# Cricetulus griseus APE (DNA-(apurinic or apyrimidinic site) endonuclease)

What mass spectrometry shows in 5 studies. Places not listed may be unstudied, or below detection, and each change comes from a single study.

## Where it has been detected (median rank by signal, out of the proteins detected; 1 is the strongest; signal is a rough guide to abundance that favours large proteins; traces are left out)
- CHO-K1 cells: rank 420 of 4400 (3 studies, 410 to 430)
- V79 cells: rank 400 of 2200 (1 study)
- CHO-K1GS cells: rank 1100 of 4700 (1 study)

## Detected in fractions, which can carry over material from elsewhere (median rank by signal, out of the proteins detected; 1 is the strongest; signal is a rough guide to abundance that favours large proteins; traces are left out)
- CHO cells, subcellular fractions pooled: rank 1200 of 4600 (1 study)